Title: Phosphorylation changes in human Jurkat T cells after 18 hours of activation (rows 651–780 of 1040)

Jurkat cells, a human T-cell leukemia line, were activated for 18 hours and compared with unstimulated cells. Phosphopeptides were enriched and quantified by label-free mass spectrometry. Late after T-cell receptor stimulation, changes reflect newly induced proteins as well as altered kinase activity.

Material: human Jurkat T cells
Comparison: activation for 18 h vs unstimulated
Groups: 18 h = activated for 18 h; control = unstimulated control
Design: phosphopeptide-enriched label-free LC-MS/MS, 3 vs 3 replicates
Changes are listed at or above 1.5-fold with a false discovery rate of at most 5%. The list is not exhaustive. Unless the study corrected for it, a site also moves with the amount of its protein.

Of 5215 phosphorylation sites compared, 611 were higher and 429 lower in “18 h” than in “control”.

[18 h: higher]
Gene	Residue	Accession	Protein	Fold change	q
WASHC2A	S728	Q641Q2	WASH complex subunit 2A	2.1-fold	0.002
RCSD1	S83	Q6JBY9	CapZ-interacting protein	2.1-fold	0.008
CAMKK2	S100	Q96RR4	Calcium/calmodulin-dependent protein kinase kinase 2	2.1-fold	0.007
SMARCAD1	S79	Q9H4L7	SWI/SNF-related matrix-associated actin-dependent regulator of chromatin subfamily A containing DEAD/H box 1	2.1-fold	0.01
NIBAN2	S696	Q96TA1	Protein Niban 2	2.1-fold	0.01
PRPSAP2	S227	O60256	Phosphoribosyl pyrophosphate synthase-associated protein 2	2.1-fold	0.04
NRF1	S136	Q16656	Nuclear respiratory factor 1	2.1-fold	0.03
TOP2B	S1550	Q02880	DNA topoisomerase 2-beta	2.1-fold	0.004
REPS1	T481	Q96D71	RalBP1-associated Eps domain-containing protein 1	2.1-fold	0.02
TPD52	S176	P55327	Tumor protein D52	2.1-fold	0.003
WASHC2A	S498	Q641Q2	WASH complex subunit 2A	2.1-fold	0.01
SEC16A	S1327	O15027	Protein transport protein Sec16A	2.1-fold	0.02
EIF4ENIF1	S345	Q9NRA8	Eukaryotic translation initiation factor 4E transporter	2.1-fold	0.004
UTP14A	S453	Q9BVJ6	U3 small nucleolar RNA-associated protein 14 homolog A	2.1-fold	0.007
OSBP	S240	P22059	Oxysterol-binding protein 1	2.1-fold	0.009
GIGYF2	S236	Q6Y7W6	GRB10-interacting GYF protein 2	2.1-fold	0.05
CBX3	S95	Q13185	Chromobox protein homolog 3	2.1-fold	0.007
FNBP1L	S488	Q5T0N5	Formin-binding protein 1-like	2.1-fold	0.05
RPS6	S235	P62753	Small ribosomal subunit protein eS6	2.1-fold	0.02
CARD11	S925	Q9BXL7	Caspase recruitment domain-containing protein 11	2.1-fold	0.03
TTF1	S478 and/or S481	Q15361	Transcription termination factor 1	2.1-fold	0.006
ARF1	S147	P84077	ADP-ribosylation factor 1	2.1-fold	0.01
FGD3	S547	Q5JSP0	FYVE, RhoGEF and PH domain-containing protein 3	2.1-fold	0.007
GIGYF2	S26	Q6Y7W6	GRB10-interacting GYF protein 2	2.1-fold	0.002
SLAIN2	S391	Q9P270	SLAIN motif-containing protein 2	2.1-fold	0.003
PDLIM5	S360	Q96HC4	PDZ and LIM domain protein 5	2.1-fold	0.02
LARP4	S583	Q71RC2	La-related protein 4	2.1-fold	0.02
LMO7	S805	Q8WWI1	LIM domain only protein 7	2.1-fold	0.007
DBN1	T267	Q16643	Drebrin	2.1-fold	0.03
MDM2	S166	Q00987	E3 ubiquitin-protein ligase Mdm2	2-fold	0.003
STIM1	S575	Q13586	Stromal interaction molecule 1	2-fold	0.006
EIF3A	S881	Q14152	Eukaryotic translation initiation factor 3 subunit A	2-fold	0.01
SUB1	S17	P53999	Activated RNA polymerase II transcriptional coactivator p15	2-fold	0.02
GLYR1	S130	Q49A26	Cytokine-like nuclear factor N-PAC	2-fold	0.003
SRRM2	S1935	Q9UQ35	Serine/arginine repetitive matrix protein 2	2-fold	0.004
RRP7A	S99	Q9Y3A4	Ribosomal RNA-processing protein 7 homolog A	2-fold	0.04
H4C1	S48	P62805	Histone H4	2-fold	0.005
BCL2L12	S29	Q9HB09	Bcl-2-like protein 12	2-fold	0.01
RANBP1	S60	P43487	Ran-specific GTPase-activating protein	2-fold	0.02
NSL1	S4	Q96IY1	Kinetochore-associated protein NSL1 homolog	2-fold	0.03
MARCKSL1	T85	P49006	MARCKS-related protein	2-fold	0.01
KDM2A	S692	Q9Y2K7	Lysine-specific demethylase 2A	2-fold	0.009
ZNF397	S142	Q8NF99	Zinc finger protein 397	2-fold	0.04
TXLNA	S515	P40222	Alpha-taxilin	2-fold	0.007
NUP107	S86	P57740	Nuclear pore complex protein Nup107	2-fold	0.01
KANSL1	S994	Q7Z3B3	KAT8 regulatory NSL complex subunit 1	2-fold	0.02
PPP1R18	S224	Q6NYC8	Phostensin	2-fold	0.003
EPN1	S454	Q9Y6I3	Epsin-1	2-fold	0.02
CLASP1	S646	Q7Z460	CLIP-associating protein 1	2-fold	0.01
AHCTF1	S1142	Q8WYP5	Protein ELYS	2-fold	0.004
PDCD6IP	S712	Q8WUM4	Programmed cell death 6-interacting protein	2-fold	0.01
BTRC	S127	Q9Y297	F-box/WD repeat-containing protein 1A	2-fold	0.03
ARGLU1	S56	Q9NWB6	Arginine and glutamate-rich protein 1	2-fold	0.02
CFTR	S1442 and/or S1444	P13569	Cystic fibrosis transmembrane conductance regulator	2-fold	0.03
IQGAP2	S16	Q13576	Ras GTPase-activating-like protein IQGAP2	2-fold	0.01
PPP1R18	S145	Q6NYC8	Phostensin	2-fold	0.02
RAMAC	S36	Q9BTL3	RNA guanine-N7 methyltransferase activating subunit	2-fold	0.007
ZC3HC1	S370	Q86WB0	Zinc finger C3HC-type protein 1	2-fold	0.03
PRRC2A	S1219	P48634	Protein PRRC2A	2-fold	0.003
ANAPC4	S779	Q9UJX5	Anaphase-promoting complex subunit 4	2-fold	0.04
HMGA1	S9	P17096	High mobility group protein HMG-I/HMG-Y	2-fold	0.01
STIM2	S626	Q9P246	Stromal interaction molecule 2	2-fold	0.02
NRDC	S94	O43847	Nardilysin	2-fold	0.003
REPS1	S272	Q96D71	RalBP1-associated Eps domain-containing protein 1	1.9-fold	0.003
PRKCH	S675	P24723	Protein kinase C eta type	1.9-fold	0.003

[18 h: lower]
Gene	Site	Accession	Description	Fold change	q
PRPF40A	S885	O75400	Pre-mRNA-processing factor 40 homolog A	1.7-fold	0.01
SLC4A7	S233	Q9Y6M7	Sodium bicarbonate cotransporter 3	1.7-fold	0.006
ETV6	S213	P41212	Transcription factor ETV6	1.7-fold	0.03
C15orf39	S586	Q6ZRI6	Uncharacterized protein C15orf39	1.7-fold	0.03
RB1	S795	P06400	Retinoblastoma-associated protein	1.7-fold	0.006
CEP170	S630	Q5SW79	Centrosomal protein of 170 kDa	1.7-fold	0.03
RAVER1	S17	Q8IY67	Ribonucleoprotein PTB-binding 1	1.7-fold	0.04
ADD2	S592	P35612	Beta-adducin	1.7-fold	0.02
ARHGAP15	S64	Q53QZ3	Rho GTPase-activating protein 15	1.7-fold	0.03
ZC3H13	S943	Q5T200	Zinc finger CCCH domain-containing protein 13	1.7-fold	0.05
AHCTF1	S1232	Q8WYP5	Protein ELYS	1.7-fold	0.04
OSTF1	S213	Q92882	Osteoclast-stimulating factor 1	1.7-fold	0.009
FOXK1	S213	P85037	Forkhead box protein K1	1.7-fold	0.01
UBE2O	S87 and/or S89	Q9C0C9	(E3-independent) E2 ubiquitin-conjugating enzyme	1.7-fold	0.02
AAK1	S670	Q2M2I8	AP2-associated protein kinase 1	1.7-fold	0.04
NUMA1	S2062	Q14980	Nuclear mitotic apparatus protein 1	1.7-fold	0.01
OTOP3	S23	Q7RTS5	Proton channel OTOP3	1.7-fold	0.02
ZC3H13	S409	Q5T200	Zinc finger CCCH domain-containing protein 13	1.7-fold	0.03
NCAPG	S1015	Q9BPX3	Condensin complex subunit 3	1.7-fold	0.03
RBBP6	S770	Q7Z6E9	E3 ubiquitin-protein ligase RBBP6	1.7-fold	0.02
CNR2	S352	P34972	Cannabinoid receptor 2	1.7-fold	0.02
NUFIP2	S212	Q7Z417	FMR1-interacting protein NUFIP2	1.7-fold	0.02
ZFC3H1	S809	O60293	Zinc finger C3H1 domain-containing protein	1.7-fold	0.04
PCM1	S110	Q15154	Pericentriolar material 1 protein	1.7-fold	0.02
DNMT1	S143	P26358	DNA (cytosine-5)-methyltransferase 1	1.7-fold	0.02
ERBIN	S852	Q96RT1	Erbin	1.7-fold	0.03
RIOK2	S382	Q9BVS4	Serine/threonine-protein kinase RIO2	1.7-fold	0.03
RB1	S811	P06400	Retinoblastoma-associated protein	1.6-fold	0.02
JADE3	S566	Q92613	Protein Jade-3	1.6-fold	0.03
MAP3K2	S239	Q9Y2U5	Mitogen-activated protein kinase kinase kinase 2	1.6-fold	0.01
TFDP2	S42	Q14188	Transcription factor Dp-2	1.6-fold	0.03
PRPF40B	S764	Q6NWY9	Pre-mRNA-processing factor 40 homolog B	1.6-fold	0.03
PLEKHF2	S226	Q9H8W4	Pleckstrin homology domain-containing family F member 2	1.6-fold	0.04
MICAL3	S1649	Q7RTP6	[F-actin]-monooxygenase MICAL3	1.6-fold	0.03
EIF3J	S11	O75822	Eukaryotic translation initiation factor 3 subunit J	1.6-fold	0.01
FAM53B	S167	Q14153	Protein FAM53B	1.6-fold	0.009
GPS1	T479	Q13098	COP9 signalosome complex subunit 1	1.6-fold	0.02
ABLIM1	S655	O14639	Actin-binding LIM protein 1	1.6-fold	0.01
YBX1	S176	P67809	Y-box-binding protein 1	1.6-fold	0.04
FOXK1	S223	P85037	Forkhead box protein K1	1.6-fold	0.01
CHAF1B	S429	Q13112	Chromatin assembly factor 1 subunit B	1.6-fold	0.02
SRSF10	S253	O75494	Serine/arginine-rich splicing factor 10	1.6-fold	0.02
SRRM2	S1497	Q9UQ35	Serine/arginine repetitive matrix protein 2	1.6-fold	0.03
ETV6	T18	P41212	Transcription factor ETV6	1.6-fold	0.03
CLIP4	S609	Q8N3C7	CAP-Gly domain-containing linker protein 4	1.6-fold	0.02
LARP1	S627	Q6PKG0	La-related protein 1	1.6-fold	0.007
PRPF40A	S883	O75400	Pre-mRNA-processing factor 40 homolog A	1.6-fold	0.04
MYO18A	S2007	Q92614	Unconventional myosin-XVIIIa	1.6-fold	0.01
MAP1A	S644	P78559	Microtubule-associated protein 1A	1.6-fold	0.01
RB1	S788	P06400	Retinoblastoma-associated protein	1.6-fold	0.01
THOC2	S1516	Q8NI27	THO complex subunit 2	1.6-fold	0.02
CHAF1B	T433	Q13112	Chromatin assembly factor 1 subunit B	1.6-fold	0.02
SRRM2	S2090 and/or T2092	Q9UQ35	Serine/arginine repetitive matrix protein 2	1.6-fold	0.02
MEPCE	T213	Q7L2J0	7SK snRNA methylphosphate capping enzyme	1.6-fold	0.04
RPS27	S78	P42677	Small ribosomal subunit protein eS27	1.6-fold	0.04
RBL1	S749 and/or S762	P28749	Retinoblastoma-like protein 1	1.6-fold	0.03
IQSEC1	S512	Q6DN90	IQ motif and SEC7 domain-containing protein 1	1.6-fold	0.03
DBN1	S339	Q16643	Drebrin	1.6-fold	0.04
ZNF609	S1055	O15014	Zinc finger protein 609	1.6-fold	0.02
MIDEAS	S461	Q6PJG2	Mitotic deacetylase-associated SANT domain protein	1.6-fold	0.03
RALBP1	S645	Q15311	RalA-binding protein 1	1.6-fold	0.04
DDX20	S500	Q9UHI6	Probable ATP-dependent RNA helicase DDX20	1.6-fold	0.03
LARP1	S631	Q6PKG0	La-related protein 1	1.6-fold	0.008
SIRT1	S14	Q96EB6	NAD-dependent protein deacetylase sirtuin-1	1.6-fold	0.008
SLK	S372	Q9H2G2	STE20-like serine/threonine-protein kinase	1.6-fold	0.03